**Hipk4 – Homeodomain-interacting protein kinase 4, Rattus norvegicus**

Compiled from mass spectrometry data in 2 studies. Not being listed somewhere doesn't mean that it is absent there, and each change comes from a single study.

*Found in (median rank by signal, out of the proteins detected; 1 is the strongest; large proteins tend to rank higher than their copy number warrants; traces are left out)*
spermatids: #1200 of 4200 (1 study)
spermatocytes: #2200 of 4300 (1 study)
testis: #3900 of 5600 (1 study)